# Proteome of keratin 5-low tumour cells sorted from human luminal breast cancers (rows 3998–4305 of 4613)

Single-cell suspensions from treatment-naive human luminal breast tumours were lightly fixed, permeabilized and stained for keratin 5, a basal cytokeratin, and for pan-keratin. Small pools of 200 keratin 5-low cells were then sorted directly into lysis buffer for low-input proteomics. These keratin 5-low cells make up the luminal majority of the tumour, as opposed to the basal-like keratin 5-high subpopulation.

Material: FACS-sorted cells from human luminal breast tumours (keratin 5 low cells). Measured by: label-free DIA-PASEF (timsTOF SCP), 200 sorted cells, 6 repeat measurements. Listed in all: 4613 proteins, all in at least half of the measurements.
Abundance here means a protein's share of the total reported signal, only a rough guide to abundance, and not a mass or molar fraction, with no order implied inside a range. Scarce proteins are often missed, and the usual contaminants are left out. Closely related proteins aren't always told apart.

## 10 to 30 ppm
AAK1 (AP2-associated protein kinase 1); ABCA3 (Phospholipid-transporting ATPase ABCA3); ABCB6 (ATP-binding cassette sub-family B member 6); ABCD1 (ATP-binding cassette sub-family D member 1); ABR (Active breakpoint cluster region-related protein); AIDA (Axin interactor, dorsalization-associated protein); ALKBH4 (Alpha-ketoglutarate-dependent dioxygenase alkB homolog 4); ANAPC16 (Anaphase-promoting complex subunit 16); ANKLE2 (Ankyrin repeat and LEM domain-containing protein 2); ANKRD28 (Serine/threonine-protein phosphatase 6 regulatory ankyrin repeat subunit A); AP3B2 (AP-3 complex subunit beta-2); ARFGEF3 (Brefeldin A-inhibited guanine nucleotide-exchange protein 3); ARFRP1 (ADP-ribosylation factor-related protein 1); ARHGAP30 (Rho GTPase-activating protein 30); ARHGEF10L (Rho guanine nucleotide exchange factor 10-like protein); ARHGEF37 (Rho guanine nucleotide exchange factor 37); ASPSCR1 (Tether containing UBX domain for GLUT4); ASXL2 (Putative Polycomb group protein ASXL2); ATG16L1 (Autophagy-related protein 16-1); ATG3 (Ubiquitin-like-conjugating enzyme ATG3); ATP6V1D (V-type proton ATPase subunit D); ATP7A (Copper-transporting ATPase 1); AVEN (Cell death regulator Aven); BAZ1A (Bromodomain adjacent to zinc finger domain protein 1A); BCL3 (B-cell lymphoma 3 protein); BLOC1S3 (Biogenesis of lysosome-related organelles complex 1 subunit 3); BMP2K (BMP-2-inducible protein kinase).
BORCS7 (BLOC-1-related complex subunit 7); BRD7 (Bromodomain-containing protein 7); BRPF1 (Peregrin); C12orf57 (Protein C10); C19orf25 (UPF0449 protein C19orf25); C19orf47 (Uncharacterized protein C19orf47); CAB39L (Calcium-binding protein 39-like); CACTIN (Splicing factor Cactin); CASZ1 (Zinc finger protein castor homolog 1); CCDC59 (Thyroid transcription factor 1-associated protein 26); CCNT1 (Cyclin-T1); CCNY (Cyclin-Y); CD55 (Complement decay-accelerating factor); CDC16 (Cell division cycle protein 16 homolog); CDC27 (Cell division cycle protein 27 homolog); CDC42BPG (Serine/threonine-protein kinase MRCK gamma); CDK19 (Cyclin-dependent kinase 19); CDK4 (Cyclin-dependent kinase 4); CEP131 (Centrosomal protein of 131 kDa); CHD1L (Chromodomain-helicase-DNA-binding protein 1-like); CHI3L1 (Chitinase-3-like protein 1); CHMP4C (Charged multivesicular body protein 4c); CIAO2A (Cytosolic iron-sulfur assembly component 2A); CNNM3 (Metal transporter CNNM3); CNOT2 (CCR4-NOT transcription complex subunit 2); CNOT7 (CCR4-NOT transcription complex subunit 7); CSNK1E (Casein kinase I isoform epsilon).
CSNK1G3 (Casein kinase I isoform gamma-3); CTAGE1 (cTAGE family member 2); CTBS (Di-N-acetylchitobiase); CTCF (Transcriptional repressor CTCF); CUSTOS (Protein CUSTOS); D2HGDH (D-2-hydroxyglutarate dehydrogenase, mitochondrial); DAGLB (Diacylglycerol lipase-beta); DCAF1 (DDB1- and CUL4-associated factor 1); DENND2D (DENN domain-containing protein 2D); DENND6A (Protein DENND6A); DFFB (DNA fragmentation factor subunit beta); DHRS11 (Dehydrogenase/reductase SDR family member 11); DOCK1 (Dedicator of cytokinesis protein 1); DYRK1A (Dual specificity tyrosine-phosphorylation-regulated kinase 1A); EDC3 (Enhancer of mRNA-decapping protein 3); EIF2AK4 (eIF-2-alpha kinase GCN2); EIF3J (Eukaryotic translation initiation factor 3 subunit J); ELANE (Neutrophil elastase); ELP2 (Elongator complex protein 2); EPB41L5 (Band 4.1-like protein 5); EPHB4 (Ephrin type-B receptor 4); ERC1 (ELKS/Rab6-interacting/CAST family member 1); ERCC4 (DNA repair endonuclease XPF); FAM120B (Constitutive coactivator of peroxisome proliferator-activated receptor gamma); FAM120C (Constitutive coactivator of PPAR-gamma-like protein 2); FAM20B (Glycosaminoglycan xylosylkinase); FAM50A (Protein FAM50A).
FBP2 (Fructose-1,6-bisphosphatase isozyme 2); FBXL20 (F-box/LRR-repeat protein 20); FBXL8 (F-box/LRR-repeat protein 8); FBXO7 (F-box only protein 7); FDFT1 (Squalene synthase); FKBP8 (Peptidyl-prolyl cis-trans isomerase FKBP8); FNBP1L (Formin-binding protein 1-like); FPGS (Folylpolyglutamate synthase, mitochondrial); FTL (Ferritin light chain); FUCA1 (Tissue alpha-L-fucosidase); GABPA (GA-binding protein alpha chain); GCLM (Glutamate--cysteine ligase regulatory subunit); GEMIN5 (Gem-associated protein 5); GGA2 (ADP-ribosylation factor-binding protein GGA2); GIGYF1 (GRB10-interacting GYF protein 1); GIPC1 (PDZ domain-containing protein GIPC1); GLRX (Glutaredoxin-1); GNE (Bifunctional UDP-N-acetylglucosamine 2-epimerase/N-acetylmannosamine kinase); GNPNAT1 (Glucosamine 6-phosphate N-acetyltransferase); GOPC (Golgi-associated PDZ and coiled-coil motif-containing protein); GREB1 (Protein GREB1); GTPBP6 (Putative GTP-binding protein 6); GYS1 (Glycogen [starch] synthase, muscle); HECA (Headcase protein homolog); HECTD1 (E3 ubiquitin-protein ligase HECTD1); HOOK1 (Protein Hook homolog 1); HOOK2 (Protein Hook homolog 2).
HPS6 (BLOC-2 complex member HPS6); HTT (Huntingtin); IKBKG (NF-kappa-B essential modulator); INTS6 (Integrator complex subunit 6); IPO8 (Importin-8); IQSEC1 (IQ motif and SEC7 domain-containing protein 1); IRS1 (Insulin receptor substrate 1); JADE3 (Protein Jade-3); JUN (Transcription factor Jun); KANK1 (KN motif and ankyrin repeat domain-containing protein 1); KBTBD4 (Kelch repeat and BTB domain-containing protein 4); KIDINS220 (Kinase D-interacting substrate of 220 kDa); KIF13A (Kinesin-like protein KIF13A); KIF1C (Kinesin-like protein KIF1C); KIF2A (Kinesin-like protein KIF2A); KIF3A (Kinesin-like protein KIF3A); KMT2A (Histone-lysine N-methyltransferase 2A); LACTB2 (Endoribonuclease LACTB2); LAMC1 (Laminin subunit gamma-1); LARP1B (La-related protein 1B); LDB1 (LIM domain-binding protein 1); LIG1 (DNA ligase 1); LRPAP1 (Alpha-2-macroglobulin receptor-associated protein); LUC7L3 (Luc7-like protein 3); MAGI3 (Membrane-associated guanylate kinase, WW and PDZ domain-containing protein 3); MAP2K2 (Dual specificity mitogen-activated protein kinase kinase 2); MAP2K3 (Dual specificity mitogen-activated protein kinase kinase 3).
MAP2K6 (Dual specificity mitogen-activated protein kinase kinase 6); MAPK8 (Mitogen-activated protein kinase 8); MBD3 (Methyl-CpG-binding domain protein 3); MED14 (Mediator of RNA polymerase II transcription subunit 14); MED22 (Mediator of RNA polymerase II transcription subunit 22); MEN1 (Menin); METAP1D (Methionine aminopeptidase 1D, mitochondrial); METTL13 (eEF1A lysine and N-terminal methyltransferase); MFN1 (Mitofusin-1); MIB1 (E3 ubiquitin-protein ligase MIB1); MICU2 (Calcium uptake protein 2, mitochondrial); MLYCD (Malonyl-CoA decarboxylase, mitochondrial); MNDA (Myeloid cell nuclear differentiation antigen); MORF4L1 (Mortality factor 4-like protein 1); MPO (Myeloperoxidase); MPP7 (MAGUK p55 subfamily member 7); MRM1 (rRNA methyltransferase 1, mitochondrial); MRPL33 (Large ribosomal subunit protein bL33m); MSRA (Mitochondrial peptide methionine sulfoxide reductase); MTM1 (Myotubularin); MTMR12 (Myotubularin-related protein 12); MTMR14 (Phosphatidylinositol-3,5-bisphosphate 3-phosphatase MTMR14); MYO19 (Unconventional myosin-XIX); MYO1E (Unconventional myosin-Ie); MYO5A (Unconventional myosin-Va); NADSYN1 (Glutamine-dependent NAD(+) synthetase); NAF1 (H/ACA ribonucleoprotein complex non-core subunit NAF1).
NAGPA (N-acetylglucosamine-1-phosphodiester alpha-N-acetylglucosaminidase); NCBP2AS2 (Protein NCBP2AS2); NCKIPSD (NCK-interacting protein with SH3 domain); NCOA6 (Nuclear receptor coactivator 6); NF2 (Merlin); NNMT (Nicotinamide N-methyltransferase); NT5DC1 (5'-nucleotidase domain-containing protein 1); NUDT2 (Bis(5'-nucleosyl)-tetraphosphatase [asymmetrical]); OARD1 (ADP-ribose glycohydrolase OARD1); OTUD4 (OTU domain-containing protein 4); PAK1 (Serine/threonine-protein kinase PAK 1); PAK1IP1 (p21-activated protein kinase-interacting protein 1); PALS1 (Protein PALS1); PARD6B (Partitioning defective 6 homolog beta); PAXIP1 (PAX-interacting protein 1); PBX1 (Pre-B-cell leukemia transcription factor 1); PCNT (Pericentrin); PCYT2 (Ethanolamine-phosphate cytidylyltransferase); PDLIM2 (PDZ and LIM domain protein 2); PEA15 (Astrocytic phosphoprotein PEA-15); PFDN4 (Prefoldin subunit 4); PHAX (Phosphorylated adapter RNA export protein); PHPT1 (14 kDa phosphohistidine phosphatase); PIAS4 (E3 SUMO-protein ligase PIAS4); PICK1 (PRKCA-binding protein); PIGN (GPI ethanolamine phosphate transferase 1); PIGQ (Phosphatidylinositol N-acetylglucosaminyltransferase subunit Q).
PIK3C3 (Phosphatidylinositol 3-kinase catalytic subunit type 3); PIK3R1 (Phosphatidylinositol 3-kinase regulatory subunit alpha); PIK3R4 (Phosphoinositide 3-kinase regulatory subunit 4); PIP4K2A (Phosphatidylinositol 5-phosphate 4-kinase type-2 alpha); PLBD2 (Putative phospholipase B-like 2); PLCB3 (1-phosphatidylinositol 4,5-bisphosphate phosphodiesterase beta-3); PLCD1 (1-phosphatidylinositol 4,5-bisphosphate phosphodiesterase delta-1); PMS2 (Mismatch repair endonuclease PMS2); PNPLA2 (Patatin-like phospholipase domain-containing protein 2); POLD3 (DNA polymerase delta subunit 3); POLR1F (DNA-directed RNA polymerase I subunit RPA43); POLR3B (DNA-directed RNA polymerase III subunit RPC2); POLR3E (DNA-directed RNA polymerase III subunit RPC5); PPAT (Amidophosphoribosyltransferase); PPIL2 (RING-type E3 ubiquitin-protein ligase PPIL2); PPP2R1B (Serine/threonine-protein phosphatase 2A 65 kDa regulatory subunit A beta isoform); PPP4R1 (Serine/threonine-protein phosphatase 4 regulatory subunit 1); PPP6R3 (Serine/threonine-protein phosphatase 6 regulatory subunit 3); PRTN3 (Myeloblastin); PRXL2B (Prostamide/prostaglandin F synthase); PSMD10 (26S proteasome non-ATPase regulatory subunit 10); PSME4 (Proteasome activator complex subunit 4); PSMG1 (Proteasome assembly chaperone 1); PSMG2 (Proteasome assembly chaperone 2); PTPRJ (Receptor-type tyrosine-protein phosphatase eta); PTPRK (Receptor-type tyrosine-protein phosphatase kappa); PUM2 (Pumilio homolog 2).
PXN (Paxillin); Q6ZSR9 (Uncharacterized protein FLJ45252); QSOX2 (Sulfhydryl oxidase 2); RALGAPA1 (Ral GTPase-activating protein subunit alpha-1); RBM23 (Probable RNA-binding protein 23); RBM38 (RNA-binding protein 38); RBM7 (RNA-binding protein 7); RELCH (RAB11-binding protein RELCH); REPS1 (RalBP1-associated Eps domain-containing protein 1); RFC3 (Replication factor C subunit 3); RGL2 (Ral guanine nucleotide dissociation stimulator-like 2); RHPN2 (Rhophilin-2); RICTOR (Rapamycin-insensitive companion of mTOR); RINT1 (RAD50-interacting protein 1); RIPK1 (Receptor-interacting serine/threonine-protein kinase 1); RNF167 (E3 ubiquitin-protein ligase RNF167); RPS6KB1 (Ribosomal protein S6 kinase beta-1); RRM1 (Ribonucleoside-diphosphate reductase large subunit); RTF2 (Replication termination factor 2); RXRB (Retinoic acid receptor RXR-beta); SAP30BP (SAP30-binding protein); SCAF1 (Splicing factor, arginine/serine-rich 19); SCYL2 (SCY1-like protein 2); SDF2L1 (Stromal cell-derived factor 2-like protein 1); SETD3 (Actin-histidine N-methyltransferase); SETD7 (Histone-lysine N-methyltransferase SETD7); SFT2D3 (Vesicle transport protein SFT2C).
SGSM3 (Small G protein signaling modulator 3); SHROOM3 (Protein Shroom3); SIPA1L3 (Signal-induced proliferation-associated 1-like protein 3); SIRT1 (NAD-dependent protein deacetylase sirtuin-1); SLC38A10 (Solute carrier family 38 member 10); SMARCD1 (SWI/SNF-related matrix-associated actin-dependent regulator of chromatin subfamily D member 1); SMG8 (Nonsense-mediated mRNA decay factor SMG8); SNTB2 (Beta-2-syntrophin); SPECC1L (Cytospin-A); SQSTM1 (Sequestosome-1); SRPK2 (SRSF protein kinase 2); STK24 (Serine/threonine-protein kinase 24); STK3 (Serine/threonine-protein kinase 3); STK39 (STE20/SPS1-related proline-alanine-rich protein kinase); STRN4 (Striatin-4); STX3 (Syntaxin-3); TAB1 (TGF-beta-activated kinase 1 and MAP3K7-binding protein 1); TBC1D22A (TBC1 domain family member 22A); TBCE (Tubulin-specific chaperone E); TERF2 (Telomeric repeat-binding factor 2); TMA7 (Translation machinery-associated protein 7); TMCO4 (Transmembrane and coiled-coil domain-containing protein 4); TOMM7 (Mitochondrial import receptor subunit TOM7 homolog); TOP2A (DNA topoisomerase 2-alpha); TPRN (Taperin); TRADD (Tumor necrosis factor receptor type 1-associated DEATH domain protein); TRAPPC10 (Trafficking protein particle complex subunit 10).
TRAPPC11 (Trafficking protein particle complex subunit 11); TRIM32 (E3 ubiquitin-protein ligase TRIM32); TRMT6 (tRNA (adenine(58)-N(1))-methyltransferase non-catalytic subunit TRM6); TRMU (Mitochondrial tRNA-specific 2-thiouridylase 1); TUT7 (Terminal uridylyltransferase 7); TXNRD1 (Thioredoxin reductase 1, cytoplasmic); TYSND1 (Peroxisomal leader peptide-processing protease); UBA5 (Ubiquitin-like modifier-activating enzyme 5); UBE2L6 (Ubiquitin/ISG15-conjugating enzyme E2 L6); UBE3C (Ubiquitin-protein ligase E3C); UBR2 (E3 ubiquitin-protein ligase UBR2); UCK2 (Uridine-cytidine kinase 2); UNC13D (Protein unc-13 homolog D); USP19 (Ubiquitin carboxyl-terminal hydrolase 19); USP24 (Ubiquitin carboxyl-terminal hydrolase 24); USP4 (Ubiquitin carboxyl-terminal hydrolase 4); VPS13D (Intermembrane lipid transfer protein VPS13D); VPS25 (Vacuolar protein-sorting-associated protein 25); VPS8 (Vacuolar protein sorting-associated protein 8 homolog); VRK2 (Serine/threonine-protein kinase VRK2); WASH3P (Putative WAS protein family homolog 3); WASHC2C (WASH complex subunit 2C); WDR37 (WD repeat-containing protein 37); WDR4 (tRNA (guanine-N(7)-)-methyltransferase non-catalytic subunit WDR4); WDR54 (WD repeat-containing protein 54); WDR91 (WD repeat-containing protein 91); WNK1 (Serine/threonine-protein kinase WNK1).
WRN (Bifunctional 3'-5' exonuclease/ATP-dependent helicase WRN); XPO4 (Exportin-4); XPO5 (Exportin-5); YPEL5 (Protein yippee-like 5); ZC3HAV1L (Zinc finger CCCH-type antiviral protein 1-like); ZFAND1 (AN1-type zinc finger protein 1); ZNF148 (Zinc finger protein 148); ZNF609 (Zinc finger protein 609); ZNF622 (Cytoplasmic 60S subunit biogenesis factor ZNF622); ZNHIT2 (Zinc finger HIT domain-containing protein 2); ZZEF1 (Zinc finger ZZ-type and EF-hand domain-containing protein 1).